Title: Phosphatidylinositol-3-phosphatase SAC1-A (sacm1la), Danio rerio

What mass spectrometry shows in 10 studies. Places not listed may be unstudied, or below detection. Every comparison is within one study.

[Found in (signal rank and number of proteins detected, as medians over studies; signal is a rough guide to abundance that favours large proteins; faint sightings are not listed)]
brain | rank 190 of 800 (1 study)
retina | rank 310 of 1300 (1 study)
sperm | rank 670 of 4700 (1 study)
PAC2 cells | rank 1300 of 6400 (1 study)
embryo | rank 1300 of 5700 (2 studies, 430 to 2200)
liver | rank 1600 of 5200 (1 study)
larval trunk | rank 1900 of 5700 (1 study)
atrium | rank 3400 of 5300 (1 study)
larva | rank 3700 of 6000 (1 study)